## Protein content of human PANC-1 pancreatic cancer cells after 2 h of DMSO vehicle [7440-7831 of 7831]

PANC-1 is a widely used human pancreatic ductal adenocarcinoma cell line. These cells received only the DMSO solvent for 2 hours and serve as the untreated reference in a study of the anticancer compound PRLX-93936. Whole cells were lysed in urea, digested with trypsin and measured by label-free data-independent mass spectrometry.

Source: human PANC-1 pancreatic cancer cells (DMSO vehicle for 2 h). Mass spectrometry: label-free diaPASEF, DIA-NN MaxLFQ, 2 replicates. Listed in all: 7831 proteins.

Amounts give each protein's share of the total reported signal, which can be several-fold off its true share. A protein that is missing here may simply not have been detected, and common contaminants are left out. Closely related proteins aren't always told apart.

7440. Transcription termination factor 1, mitochondrial (MTERF1) | 2.9 ppm
7441. Hereditary hemochromatosis protein (HFE) | 2.9 ppm
7442. Kidney mitochondrial carrier protein 1 (SLC25A30) | 2.9 ppm
7443. Tyrosine-protein kinase Mer (MERTK) | 2.9 ppm
7444. Caspase recruitment domain-containing protein 8 (CARD8) | 2.9 ppm
7445. Tubulin polymerization-promoting protein (TPPP) | 2.9 ppm
7446. ATP-binding cassette sub-family C member 5 (ABCC5) | 2.9 ppm
7447. Semaphorin-3A (SEMA3A) | 2.9 ppm
7448. Guanylate-binding protein 4 (GBP4) | 2.9 ppm
7449. Ras-related protein Rab-39B (RAB39B) | 2.9 ppm
7450. Tubby-related protein 4 (TULP4) | 2.9 ppm
7451. Tectonin beta-propeller repeat-containing protein 1 (TECPR1) | 2.9 ppm
7452. Leucine-rich repeat-containing G-protein coupled receptor 4 (LGR4) | 2.9 ppm
7453. Putative EP400-like protein (EP400P1) | 2.9 ppm
7454. SUMO-interacting motif-containing protein 1 (SIMC1) | 2.9 ppm
7455. Zinc finger protein 770 (ZNF770) | 2.9 ppm
7456. SAM and SH3 domain-containing protein 1 (SASH1) | 2.9 ppm
7457. N-alpha-acetyltransferase 11 (NAA11) | 2.9 ppm
7458. Protein FAM110A (FAM110A) | 2.9 ppm
7459. Capping protein-inhibiting regulator of actin dynamics (CRACD) | 2.9 ppm
7460. NADH-ubiquinone oxidoreductase chain 5 (MT-ND5) | 2.9 ppm
7461. Serologically defined colon cancer antigen 8 (SDCCAG8) | 2.9 ppm
7462. Rho GTPase-activating protein 31 (ARHGAP31) | 2.9 ppm
7463. Ecotropic viral integration site 5 protein homolog (EVI5) | 2.9 ppm
7464. Tyrosine-protein phosphatase non-receptor type substrate 1 (SIRPA) | 2.8 ppm
7465. Tumor necrosis factor receptor superfamily member 11A (TNFRSF11A) | 2.8 ppm
7466. Nuclear factor 1 A-type (NFIA) | 2.8 ppm
7467. Mitochondrial inner membrane protease subunit 2 (IMMP2L) | 2.8 ppm
7468. Glutathione S-transferase theta-2 (GSTT2) | 2.8 ppm
7469. Zinc finger protein with KRAB and SCAN domains 8 (ZKSCAN8) | 2.8 ppm
7470. Bifunctional heparan sulfate N-deacetylase/N-sulfotransferase 1 (NDST1) | 2.8 ppm
7471. Basic helix-loop-helix ARNT-like protein 2 (BMAL2) | 2.8 ppm
7472. Nuclear envelope phosphatase-regulatory subunit 1 (CNEP1R1) | 2.8 ppm
7473. OTU domain-containing protein 3 (OTUD3) | 2.8 ppm
7474. Centromere protein L (CENPL) | 2.8 ppm
7475. Transmembrane protein 102 (TMEM102) | 2.8 ppm
7476. Perilipin-2 (PLIN2) | 2.8 ppm
7477. Frataxin, mitochondrial (FXN) | 2.8 ppm
7478. O-phosphoseryl-tRNA(Sec) selenium transferase (SEPSECS) | 2.8 ppm
7479. Cytochrome c oxidase assembly protein COX11, mitochondrial (COX11) | 2.8 ppm
7480. Beta-1,4-galactosyltransferase 6 (B4GALT6) | 2.8 ppm
7481. Serine/threonine-protein kinase 32B (STK32B) | 2.8 ppm
7482. DNA helicase B (HELB) | 2.8 ppm
7483. DDB1- and CUL4-associated factor 4 (DCAF4) | 2.8 ppm
7484. Tyrosine-protein kinase Fer (FER) | 2.8 ppm
7485. Serine/threonine-protein kinase 35 (STK35) | 2.7 ppm
7486. Zinc fingers and homeoboxes protein 3 (ZHX3) | 2.7 ppm
7487. Protein phosphatase PTC7 homolog (PPTC7) | 2.7 ppm
7488. EF-hand calcium-binding domain-containing protein 7 (EFCAB7) | 2.7 ppm
7489. Centrosomal protein of 89 kDa (CEP89) | 2.7 ppm
7490. Ras-related protein Rap-2a (RAP2A) | 2.7 ppm
7491. Bromo adjacent homology domain-containing 1 protein (BAHD1) | 2.7 ppm
7492. Regulatory factor X-associated protein (RFXAP) | 2.7 ppm
7493. S100P-binding protein (S100PBP) | 2.7 ppm
7494. Carbonic anhydrase 2 (CA2) | 2.7 ppm
7495. TBC1 domain family member 31 (TBC1D31) | 2.7 ppm
7496. Protein FAM219B (FAM219B) | 2.7 ppm
7497. Cap-specific mRNA (nucleoside-2'-O-)-methyltransferase 2 (CMTR2) | 2.7 ppm
7498. Fanconi anemia group B protein (FANCB) | 2.7 ppm
7499. RNA-binding protein MEX3A (MEX3A) | 2.7 ppm
7500. Coiled-coil domain-containing protein 107 (CCDC107) | 2.7 ppm
7501. G1/S-specific cyclin-D3 (CCND3) | 2.7 ppm
7502. Protein-lysine N-methyltransferase SMYD4 (SMYD4) | 2.7 ppm
7503. Monoglyceride lipase (MGLL) | 2.7 ppm
7504. Zinc finger and BTB domain-containing protein 40 (ZBTB40) | 2.7 ppm
7505. Zinc finger MYM-type protein 6 (ZMYM6) | 2.7 ppm
7506. Casein kinase I isoform gamma-2 (CSNK1G2) | 2.7 ppm
7507. ATP-binding cassette sub-family C member 10 (ABCC10) | 2.7 ppm
7508. PHD finger protein 20 (PHF20) | 2.6 ppm
7509. Myc proto-oncogene protein (MYC) | 2.6 ppm
7510. Sterol regulatory element-binding protein 1 (SREBF1) | 2.6 ppm
7511. Oxysterols receptor LXR-alpha (NR1H3) | 2.6 ppm
7512. E3 ubiquitin-protein ligase RNF149 (RNF149) | 2.6 ppm
7513. Nucleoside diphosphate phosphatase ENTPD5 (ENTPD5) | 2.6 ppm
7514. DNA (cytosine-5)-methyltransferase 3A (DNMT3A) | 2.6 ppm
7515. Zinc fingers and homeoboxes protein 1 (ZHX1) | 2.6 ppm
7516. Homeobox protein Hox-C8 (HOXC8) | 2.6 ppm
7517. Syndecan-2 (SDC2) | 2.6 ppm
7518. Transmembrane channel-like protein 7 (TMC7) | 2.6 ppm
7519. Cytochrome c oxidase assembly factor 5 (COA5) | 2.6 ppm
7520. BTB/POZ domain-containing protein KCTD17 (KCTD17) | 2.6 ppm
7521. TLC domain-containing protein 1 (TLCD1) | 2.6 ppm
7522. Threonine aspartase 1 (TASP1) | 2.6 ppm
7523. Disabled homolog 2-interacting protein (DAB2IP) | 2.6 ppm
7524. NADPH-dependent diflavin oxidoreductase 1 (NDOR1) | 2.6 ppm
7525. Inactive rhomboid protein 1 (RHBDF1) | 2.6 ppm
7526. Zinc finger protein 562 (ZNF562) | 2.6 ppm
7527. Peroxisome assembly protein 26 (PEX26) | 2.6 ppm
7528. DNA polymerase eta (POLH) | 2.6 ppm
7529. Microtubule-associated protein 1A (MAP1A) | 2.6 ppm
7530. Neuroepithelial cell-transforming gene 1 protein (NET1) | 2.6 ppm
7531. Uridine-cytidine kinase 1 (UCK1) | 2.6 ppm
7532. Cytoplasmic dynein 2 intermediate chain 1 (DYNC2I1) | 2.6 ppm
7533. Zinc finger protein 121 (ZNF121) | 2.6 ppm
7534. Regulator of microtubule dynamics protein 2 (RMDN2) | 2.6 ppm
7535. Max-binding protein MNT (MNT) | 2.6 ppm
7536. Enoyl-CoA hydratase domain-containing protein 2, mitochondrial (ECHDC2) | 2.5 ppm
7537. snRNA-activating protein complex subunit 2 (SNAPC2) | 2.5 ppm
7538. Regulator of G-protein signaling 3 (RGS3) | 2.5 ppm
7539. Zinc finger protein 813 (ZNF813) | 2.5 ppm
7540. Beta-sarcoglycan (SGCB) | 2.5 ppm
7541. DNA-binding protein inhibitor ID-3 (ID3) | 2.5 ppm
7542. Mitochondrial glutamate carrier 2 (SLC25A18) | 2.5 ppm
7543. NF-kappa-B inhibitor alpha (NFKBIA) | 2.5 ppm
7544. Fucose mutarotase (FUOM) | 2.5 ppm
7545. Peroxisomal membrane protein PMP34 (SLC25A17) | 2.5 ppm
7546. Alpha-L-iduronidase (IDUA) | 2.5 ppm
7547. C2 domain-containing protein 2 (C2CD2) | 2.5 ppm
7548. Rho GTPase-activating protein SYDE2 (SYDE2) | 2.5 ppm
7549. Ubiquitin carboxyl-terminal hydrolase 43 (USP43) | 2.5 ppm
7550. Lateral signaling target protein 2 homolog (ZFYVE28) | 2.5 ppm
7551. Zinc finger protein 268 (ZNF268) | 2.5 ppm
7552. Prostaglandin E2 receptor EP4 subtype (PTGER4) | 2.5 ppm
7553. Tetratricopeptide repeat protein 39C (TTC39C) | 2.5 ppm
7554. DDB1- and CUL4-associated factor 10 (DCAF10) | 2.5 ppm
7555. Kelch-like protein 21 (KLHL21) | 2.5 ppm
7556. Sideroflexin-5 (SFXN5) | 2.5 ppm
7557. Repressor of RNA polymerase III transcription MAF1 homolog (MAF1) | 2.5 ppm
7558. Plakophilin-2 (PKP2) | 2.5 ppm
7559. Guided entry of tail-anchored proteins factor 1 (GET1) | 2.5 ppm
7560. Neuronal pentraxin receptor (NPTXR) | 2.5 ppm
7561. Adhesion G-protein coupled receptor G1 (ADGRG1) | 2.5 ppm
7562. Coiled-coil domain-containing protein 71L (CCDC71L) | 2.5 ppm
7563. Carboxy-terminal domain RNA polymerase II polypeptide A small phosphatase 1 (CTDSP1) | 2.5 ppm
7564. Zinc finger protein 768 (ZNF768) | 2.5 ppm
7565. Nck-associated protein 5-like (NCKAP5L) | 2.5 ppm
7566. Protein AF-17 (MLLT6) | 2.5 ppm
7567. TIR domain-containing adapter molecule 1 (TICAM1) | 2.5 ppm
7568. Ninein (NIN) | 2.5 ppm
7569. Tumor necrosis factor receptor superfamily member 1A (TNFRSF1A) | 2.4 ppm
7570. Neurosecretory protein VGF (VGF) | 2.4 ppm
7571. Magnesium transporter MRS2 homolog, mitochondrial (MRS2) | 2.4 ppm
7572. Pleckstrin homology domain-containing family N member 1 (PLEKHN1) | 2.4 ppm
7573. DnaJ homolog subfamily C member 25 (DNAJC25) | 2.4 ppm
7574. BTB/POZ domain-containing adapter for CUL3-mediated RhoA degradation protein 2 (TNFAIP1) | 2.4 ppm
7575. PHD finger protein 19 (PHF19) | 2.4 ppm
7576. Mitochondrial glutathione transporter SLC25A40 (SLC25A40) | 2.4 ppm
7577. Zinc finger and SCAN domain-containing protein 25 (ZSCAN25) | 2.4 ppm
7578. Molybdenum cofactor sulfurase (MOCOS) | 2.4 ppm
7579. Zinc finger protein 235 (ZNF235) | 2.4 ppm
7580. Zinc finger protein 8 (ZNF8) | 2.4 ppm
7581. Mucin-1 (MUC1) | 2.4 ppm
7582. Metallothionein-2 (MT2A) | 2.4 ppm, detected in 1 of 2
7583. Serine/threonine-protein kinase Nek4 (NEK4) | 2.4 ppm
7584. Eukaryotic translation initiation factor 4E-binding protein 2 (EIF4EBP2) | 2.4 ppm
7585. Protein SLX4IP (SLX4IP) | 2.4 ppm
7586. Glutathione hydrolase 7 (GGT7) | 2.4 ppm
7587. Zinc finger and BTB domain-containing protein 5 (ZBTB5) | 2.3 ppm
7588. E3 ubiquitin ligase RNF121 (RNF121) | 2.3 ppm
7589. Immunoglobulin superfamily member 3 (IGSF3) | 2.3 ppm
7590. Pleckstrin homology domain-containing family B member 2 (PLEKHB2) | 2.3 ppm
7591. Notch homolog 2 N-terminal-like protein A (NOTCH2NLA) | 2.3 ppm
7592. TATA box-binding protein-associated factor RNA polymerase I subunit B (TAF1B) | 2.3 ppm
7593. SMC5-SMC6 complex localization factor protein 1 (SLF1) | 2.3 ppm
7594. Protein CBFA2T2 (CBFA2T2) | 2.3 ppm
7595. Cytoplasmic polyadenylation element-binding protein 2 (CPEB2) | 2.3 ppm
7596. Testis-specific Y-encoded-like protein 2 (TSPYL2) | 2.3 ppm
7597. Bromodomain adjacent to zinc finger domain protein 2B (BAZ2B) | 2.3 ppm
7598. DNA-directed primase/polymerase protein (PRIMPOL) | 2.3 ppm
7599. Ankyrin repeat domain-containing protein 49 (ANKRD49) | 2.3 ppm
7600. Ski-like protein (SKIL) | 2.3 ppm
7601. Galectin-related protein (LGALSL) | 2.3 ppm
7602. E3 ubiquitin-protein ligase RNF168 (RNF168) | 2.3 ppm
7603. [Pyruvate dehydrogenase (acetyl-transferring)] kinase isozyme 2, mitochondrial (PDK2) | 2.3 ppm
7604. E3 ubiquitin-protein ligase rififylin (RFFL) | 2.3 ppm
7605. G protein-coupled receptor kinase 3 (GRK3) | 2.3 ppm
7606. Adenine DNA glycosylase (MUTYH) | 2.2 ppm, detected in 1 of 2
7607. Intraflagellar transport protein 56 (IFT56) | 2.2 ppm
7608. Transcription factor E4F1 (E4F1) | 2.2 ppm
7609. Histone acetyltransferase KAT6A (KAT6A) | 2.2 ppm
7610. AT-rich interactive domain-containing protein 4A (ARID4A) | 2.2 ppm
7611. Protein Jade-1 (JADE1) | 2.2 ppm
7612. Protein BTG3 (BTG3) | 2.2 ppm
7613. Aldo-keto reductase family 7 member A3 (AKR7A3) | 2.2 ppm
7614. RNA-binding protein with multiple splicing (RBPMS) | 2.2 ppm
7615. Transmembrane protein 51 (TMEM51) | 2.2 ppm
7616. Solute carrier family 25 member 32 (SLC25A32) | 2.2 ppm
7617. Peroxisome proliferator-activated receptor gamma coactivator-related protein 1 (PPRC1) | 2.2 ppm
7618. Calcium-binding tyrosine phosphorylation-regulated protein (CABYR) | 2.2 ppm
7619. Importin subunit alpha-6 (KPNA5) | 2.2 ppm
7620. Zinc finger HIT domain-containing protein 1 (ZNHIT1) | 2.2 ppm
7621. Histone-lysine N-methyltransferase SUV39H2 (SUV39H2) | 2.2 ppm
7622. Allograft inflammatory factor 1-like (AIF1L) | 2.2 ppm
7623. TBC1 domain family member 14 (TBC1D14) | 2.2 ppm
7624. GRB2-associated-binding protein 2 (GAB2) | 2.2 ppm
7625. Leukocyte receptor cluster member 9 (LENG9) | 2.2 ppm
7626. Kinesin-like protein KIF3C (KIF3C) | 2.2 ppm
7627. PR domain zinc finger protein 15 (PRDM15) | 2.1 ppm
7628. Bromodomain and WD repeat-containing protein 1 (BRWD1) | 2.1 ppm
7629. Protein PHTF2 (PHTF2) | 2.1 ppm
7630. DEP domain-containing protein 1B (DEPDC1B) | 2.1 ppm
7631. Zinc finger protein 608 (ZNF608) | 2.1 ppm
7632. ER degradation-enhancing alpha-mannosidase-like protein 2 (EDEM2) | 2.1 ppm
7633. Long-chain fatty acid transport protein 1 (SLC27A1) | 2.1 ppm
7634. F-box only protein 10 (FBXO10) | 2.1 ppm
7635. RNA exonuclease 5 (REXO5) | 2.1 ppm
7636. Protein ILRUN (ILRUN) | 2.1 ppm
7637. Protein zer-1 homolog (ZER1) | 2.1 ppm
7638. Urokinase plasminogen activator surface receptor (PLAUR) | 2.1 ppm
7639. Scm-like with four MBT domains protein 1 (SFMBT1) | 2.1 ppm
7640. Serine/threonine-protein kinase B-raf (BRAF) | 2.1 ppm
7641. Zinc finger protein 3 (ZNF3) | 2.1 ppm
7642. F-box DNA helicase 1 (FBH1) | 2.1 ppm
7643. Transcription factor IIIB 90 kDa subunit (BRF1) | 2.1 ppm
7644. F-box only protein 44 (FBXO44) | 2.1 ppm
7645. Heat shock factor protein 2 (HSF2) | 2.1 ppm
7646. Solute carrier organic anion transporter family member 3A1 (SLCO3A1) | 2.1 ppm
7647. Fibroblast growth factor receptor 1 (FGFR1) | 2.1 ppm
7648. Protein Wnt-7b (WNT7B) | 2.1 ppm
7649. Battenin (CLN3) | 2.1 ppm
7650. Cadherin EGF LAG seven-pass G-type receptor 1 (CELSR1) | 2.1 ppm
7651. Ras-specific guanine nucleotide-releasing factor RalGPS2 (RALGPS2) | 2.1 ppm
7652. GPI alpha-1,4-mannosyltransferase I, stabilizing subunit (PIGX) | 2.1 ppm
7653. Zinc finger and BTB domain-containing protein 9 (ZBTB9) | 2.1 ppm
7654. Insulin-like growth factor-binding protein 7 (IGFBP7) | 2 ppm
7655. Plasmanylethanolamine desaturase 1 (PEDS1) | 2 ppm
7656. E3 ubiquitin-protein ligase E3D (UBE3D) | 2 ppm
7657. Inositol polyphosphate multikinase (IPMK) | 2 ppm
7658. Protein FAM193B (FAM193B) | 2 ppm
7659. Cysteine protease ATG4C (ATG4C) | 2 ppm
7660. Gasdermin-E (GSDME) | 2 ppm
7661. Tissue factor (F3) | 2 ppm
7662. Retinoic acid receptor alpha (RARA) | 2 ppm
7663. Thiamine transporter 1 (SLC19A2) | 2 ppm
7664. Latent-transforming growth factor beta-binding protein 3 (LTBP3) | 2 ppm
7665. Probable splicing factor YJU2B (YJU2B) | 2 ppm
7666. Bifunctional peptidase and arginyl-hydroxylase JMJD5 (KDM8) | 2 ppm
7667. MTRF1L release factor glutamine methyltransferase (HEMK1) | 2 ppm
7668. Follistatin-related protein 3 (FSTL3) | 2 ppm
7669. Protein SCAI (SCAI) | 2 ppm
7670. TRAF3-interacting protein 1 (TRAF3IP1) | 2 ppm
7671. Exostosin-1 (EXT1) | 2 ppm
7672. Heterogeneous nuclear ribonucleoprotein A1-like 2 (HNRNPA1L2) | 2 ppm
7673. Kelch-like protein 22 (KLHL22) | 2 ppm
7674. Polyamine-transporting ATPase 13A2 (ATP13A2) | 2 ppm
7675. Basic helix-loop-helix ARNT-like protein 1 (BMAL1) | 1.9 ppm
7676. Galactocerebrosidase (GALC) | 1.9 ppm
7677. Forkhead box protein J2 (FOXJ2) | 1.9 ppm
7678. DnaJ homolog subfamily B member 9 (DNAJB9) | 1.9 ppm
7679. Zinc finger and BTB domain-containing protein 44 (ZBTB44) | 1.9 ppm
7680. SUN domain-containing ossification factor (SUCO) | 1.9 ppm
7681. Transforming growth factor beta-1 proprotein (TGFB1) | 1.9 ppm
7682. HMG domain-containing protein 3 (HMGXB3) | 1.9 ppm
7683. Dipeptidyl peptidase 8 (DPP8) | 1.9 ppm
7684. Low-density lipoprotein receptor-related protein 6 (LRP6) | 1.9 ppm
7685. rRNA N(6)-adenosine-methyltransferase ZCCHC4 (ZCCHC4) | 1.9 ppm
7686. Collagen alpha-1(XII) chain (COL12A1) | 1.9 ppm
7687. Guanine nucleotide exchange factor C9orf72 (C9orf72) | 1.9 ppm
7688. BAH and coiled-coil domain-containing protein 1 (BAHCC1) | 1.9 ppm
7689. Tumor necrosis factor alpha-induced protein 3 (TNFAIP3) | 1.9 ppm
7690. Alpha/beta hydrolase domain-containing protein 17A (ABHD17A) | 1.9 ppm
7691. Putative nascent polypeptide-associated complex subunit alpha-like protein (NACA4P) | 1.8 ppm, detected in 1 of 2
7692. Long-chain fatty acid transport protein 3 (SLC27A3) | 1.8 ppm
7693. Actin-binding protein IPP (IPP) | 1.8 ppm
7694. Ceramide glucosyltransferase (UGCG) | 1.8 ppm
7695. Arrestin-C (ARR3) | 1.8 ppm, detected in 1 of 2
7696. G patch domain and ankyrin repeat-containing protein 1 (GPANK1) | 1.8 ppm
7697. SCAN domain-containing protein 1 (SCAND1) | 1.8 ppm
7698. A disintegrin and metalloproteinase with thrombospondin motifs 15 (ADAMTS15) | 1.8 ppm
7699. Protein FAM135A (FAM135A) | 1.8 ppm
7700. Transcription elongation factor A N-terminal and central domain-containing protein 2 (TCEANC2) | 1.8 ppm
7701. Pantothenate kinase 1 (PANK1) | 1.8 ppm
7702. Glycerol kinase (GK) | 1.8 ppm
7703. Uncharacterized protein KIAA0930 (KIAA0930) | 1.8 ppm
7704. Fidgetin (FIGN) | 1.8 ppm
7705. DNA-binding protein RFX7 (RFX7) | 1.8 ppm
7706. Protein kinase C epsilon type (PRKCE) | 1.8 ppm
7707. F-box/LRR-repeat protein 17 (FBXL17) | 1.8 ppm
7708. F-box only protein 46 (FBXO46) | 1.8 ppm
7709. Collagen alpha-3(IX) chain (COL9A3) | 1.8 ppm
7710. Polypeptide N-acetylgalactosaminyltransferase 6 (GALNT6) | 1.8 ppm
7711. Histone acetyltransferase KAT6B (KAT6B) | 1.8 ppm
7712. Protein O-mannosyl-transferase 2 (POMT2) | 1.8 ppm
7713. Furin (FURIN) | 1.7 ppm
7714. Immediate early response gene 5 protein (IER5) | 1.7 ppm
7715. Protein SHQ1 homolog (SHQ1) | 1.7 ppm
7716. Pre-B-cell leukemia transcription factor 3 (PBX3) | 1.7 ppm
7717. SH3 domain-binding protein 5 (SH3BP5) | 1.7 ppm
7718. Zinc finger matrin-type protein 3 (ZMAT3) | 1.7 ppm
7719. Microtubule-associated protein 9 (MAP9) | 1.7 ppm
7720. Transcription factor HES-1 (HES1) | 1.7 ppm
7721. DENN domain-containing protein 1A (DENND1A) | 1.7 ppm
7722. Short transient receptor potential channel 4-associated protein (TRPC4AP) | 1.7 ppm
7723. Rho guanine nucleotide exchange factor TIAM2 (TIAM2) | 1.7 ppm
7724. Lipid droplet assembly factor 1 (LDAF1) | 1.7 ppm
7725. TBC1 domain family member 8B (TBC1D8B) | 1.7 ppm
7726. Dymeclin (DYM) | 1.6 ppm
7727. RB-associated KRAB zinc finger protein (RBAK) | 1.6 ppm
7728. Voltage-dependent calcium channel gamma-8 subunit (CACNG8) | 1.6 ppm
7729. YY1-associated factor 2 (YAF2) | 1.6 ppm
7730. Katanin-interacting protein (KATNIP) | 1.6 ppm
7731. Sarcoplasmic/endoplasmic reticulum calcium ATPase 3 (ATP2A3) | 1.6 ppm
7732. Macrophage-stimulating protein receptor (MST1R) | 1.6 ppm
7733. F-box/WD repeat-containing protein 9 (FBXW9) | 1.6 ppm
7734. Nuclear body protein SP140-like protein (SP140L) | 1.6 ppm
7735. Procollagen galactosyltransferase 2 (COLGALT2) | 1.6 ppm
7736. Espin (ESPN) | 1.6 ppm
7737. Ornithine decarboxylase antizyme 2 (OAZ2) | 1.6 ppm
7738. WD repeat domain phosphoinositide-interacting protein 4 (WDR45) | 1.6 ppm
7739. Glutamate-rich protein 1 (ERICH1) | 1.6 ppm
7740. Aprataxin and PNK-like factor (APLF) | 1.6 ppm
7741. Serpin B8 (SERPINB8) | 1.6 ppm
7742. Adenylate cyclase type 3 (ADCY3) | 1.6 ppm
7743. Alpha/beta-tubulin-N-acetyltransferase 9 (NAT9) | 1.6 ppm
7744. Trinucleotide repeat-containing gene 6C protein (TNRC6C) | 1.6 ppm
7745. Ubiquitin carboxyl-terminal hydrolase 27 (USP27X) | 1.5 ppm
7746. RING finger and CHY zinc finger domain-containing protein 1 (RCHY1) | 1.5 ppm
7747. Centrosomal protein of 120 kDa (CEP120) | 1.5 ppm
7748. Beta-1,4-galactosyltransferase 3 (B4GALT3) | 1.5 ppm
7749. Interferon regulatory factor 1 (IRF1) | 1.5 ppm
7750. Katanin p80 WD40 repeat-containing subunit B1 (KATNB1) | 1.5 ppm
7751. Tyrosine-protein phosphatase non-receptor type 3 (PTPN3) | 1.5 ppm
7752. Phosphatidylinositol 4-phosphate 5-kinase type-1 gamma (PIP5K1C) | 1.5 ppm
7753. Mitogen-activated protein kinase-binding protein 1 (MAPKBP1) | 1.5 ppm
7754. Polyamine deacetylase HDAC10 (HDAC10) | 1.5 ppm
7755. E3 ubiquitin-protein ligase RNF166 (RNF166) | 1.5 ppm
7756. Phosphoprotein associated with glycosphingolipid-enriched microdomains 1 (PAG1) | 1.5 ppm, detected in 1 of 2
7757. F-box/LRR-repeat protein 3 (FBXL3) | 1.5 ppm
7758. Inositol-trisphosphate 3-kinase A (ITPKA) | 1.5 ppm
7759. Nuclear factor erythroid 2-related factor 3 (NFE2L3) | 1.5 ppm
7760. BTB/POZ domain-containing protein 9 (BTBD9) | 1.4 ppm
7761. Transmembrane and coiled-coil domain-containing protein 6 (TMCO6) | 1.4 ppm
7762. Leukemia inhibitory factor receptor (LIFR) | 1.4 ppm
7763. Homologous recombination OB-fold protein (HROB) | 1.4 ppm
7764. Histone-lysine N-methyltransferase KMT5B (KMT5B) | 1.4 ppm
7765. RNA exonuclease 1 homolog (REXO1) | 1.4 ppm
7766. Fas-activated serine/threonine kinase (FASTK) | 1.4 ppm
7767. Carbohydrate sulfotransferase 7 (CHST7) | 1.4 ppm
7768. Leucine-rich repeat-containing protein 15 (LRRC15) | 1.4 ppm
7769. Histamine N-methyltransferase (HNMT) | 1.4 ppm
7770. Double-stranded RNA-specific editase 1 (ADARB1) | 1.4 ppm
7771. Mitoferrin-2 (SLC25A28) | 1.4 ppm, detected in 1 of 2
7772. WW domain binding protein 1-like (WBP1L) | 1.4 ppm
7773. Zinc finger protein 654 (ZNF654) | 1.4 ppm
7774. WD and tetratricopeptide repeats protein 1 (WDTC1) | 1.3 ppm
7775. B-cell CLL/lymphoma 7 protein family member A (BCL7A) | 1.3 ppm
7776. Polypeptide N-acetylgalactosaminyltransferase 4 (GALNT4) | 1.3 ppm
7777. Amyloid beta precursor protein binding family B member 1 (APBB1) | 1.3 ppm
7778. Nuclear prelamin A recognition factor (NARF) | 1.3 ppm
7779. Collagen alpha-1(II) chain (COL2A1) | 1.3 ppm
7780. Dedicator of cytokinesis protein 10 (DOCK10) | 1.3 ppm
7781. G1/S-specific cyclin-E1 (CCNE1) | 1.3 ppm
7782. Dixin (DIXDC1) | 1.3 ppm
7783. DNA polymerase iota (POLI) | 1.3 ppm
7784. Inactive histone-lysine N-methyltransferase 2E (KMT2E) | 1.3 ppm
7785. CBY1-interacting BAR domain-containing protein 1 (CIBAR1) | 1.3 ppm
7786. Cell adhesion molecule 4 (CADM4) | 1.3 ppm
7787. TBC1 domain family member 1 (TBC1D1) | 1.3 ppm
7788. Zinc finger FYVE domain-containing protein 26 (ZFYVE26) | 1.2 ppm
7789. Uncharacterized protein C1orf159 (C1orf159) | 1.2 ppm, detected in 1 of 2
7790. F-box/LRR-repeat protein 4 (FBXL4) | 1.2 ppm
7791. Tectonin beta-propeller repeat-containing protein 2 (TECPR2) | 1.2 ppm
7792. Centrosomal protein of 85 kDa-like (CEP85L) | 1.2 ppm
7793. Ankyrin repeat domain-containing protein 26 (ANKRD26) | 1.2 ppm
7794. Rho guanine nucleotide exchange factor 39 (ARHGEF39) | 1.2 ppm
7795. Retinoblastoma-like protein 2 (RBL2) | 1.2 ppm
7796. Mitogen-activated protein kinase kinase kinase 3 (MAP3K3) | 1.2 ppm
7797. Mitochondrial inner membrane protease ATP23 homolog (ATP23) | 1.2 ppm
7798. ER degradation-enhancing alpha-mannosidase-like protein 1 (EDEM1) | 1.2 ppm
7799. Proton-activated chloride channel (PACC1) | 1.2 ppm
7800. Polycomb protein SCMH1 (SCMH1) | 1.2 ppm
7801. PWWP domain-containing DNA repair factor 3A (PWWP3A) | 1.2 ppm
7802. Ras and Rab interactor 3 (RIN3) | 1.1 ppm
7803. Laminin subunit alpha-4 (LAMA4) | 1.1 ppm
7804. Cell adhesion molecule 1 (CADM1) | 1.1 ppm
7805. Putative annexin A2-like protein (ANXA2P2) | 1.1 ppm, detected in 1 of 2
7806. Tripartite motif-containing protein 14 (TRIM14) | 1.1 ppm
7807. Ras association domain-containing protein 1 (RASSF1) | 1.1 ppm
7808. DNA annealing helicase and endonuclease ZRANB3 (ZRANB3) | 1 ppm
7809. Interleukin-17 receptor B (IL17RB) | 1 ppm
7810. Sterol regulatory element-binding protein cleavage-activating protein (SCAP) | 1 ppm
7811. Ankyrin repeat domain-containing protein 10 (ANKRD10) | 1 ppm, detected in 1 of 2
7812. Uncharacterized protein C2orf42 (C2orf42) | 1 ppm, detected in 1 of 2
7813. Transmembrane protease serine 2 (TMPRSS2) | 1 ppm
7814. 2-hydroxyacylsphingosine 1-beta-galactosyltransferase (UGT8) | 1 ppm
7815. CapZ-interacting protein (RCSD1) | 1 ppm
7816. Octanoyl-[acyl-carrier-protein]:protein N-octanoyltransferase LIPT2, mitochondrial (LIPT2) | 0.97 ppm
7817. Zinc finger protein 771 (ZNF771) | 0.96 ppm
7818. Zinc finger protein 142 (ZNF142) | 0.85 ppm
7819. Serine/threonine-protein kinase N3 (PKN3) | 0.76 ppm
7820. Actin-binding protein WASF3 (WASF3) | 0.75 ppm
7821. Kinesin-like protein KIF24 (KIF24) | 0.72 ppm
7822. Vitamin K-dependent protein S (PROS1) | 0.72 ppm
7823. PH and SEC7 domain-containing protein 3 (PSD3) | 0.69 ppm, detected in 1 of 2
7824. Polypeptide N-acetylgalactosaminyltransferase 11 (GALNT11) | 0.66 ppm
7825. Kelch-like protein 26 (KLHL26) | 0.62 ppm
7826. NUAK family SNF1-like kinase 2 (NUAK2) | 0.61 ppm
7827. Sortilin (SORT1) | 0.57 ppm, detected in 1 of 2
7828. N-lysine methyltransferase KMT5A (KMT5A) | 0.56 ppm, detected in 1 of 2
7829. PH domain leucine-rich repeat-containing protein phosphatase 2 (PHLPP2) | 0.47 ppm, detected in 1 of 2
7830. Beclin 1-associated autophagy-related key regulator (ATG14) | 0.38 ppm, detected in 1 of 2
7831. Immunoglobulin lambda-like polypeptide 5 (IGLL5) | 0.38 ppm, detected in 1 of 2